Title: APZ42_011847, ADP-ribosylation factor GTPase-activating protein in Daphnia magna [A0A0N8CHS5]

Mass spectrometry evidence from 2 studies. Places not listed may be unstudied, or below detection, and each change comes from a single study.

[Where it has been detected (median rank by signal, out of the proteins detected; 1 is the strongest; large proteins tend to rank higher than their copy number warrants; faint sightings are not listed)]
  gut [rank 2200 of 5000 (1 study)]
  whole organism [rank 1500 of 2300 (1 study)]
  whole body [rank 2200 of 4400 (1 study)]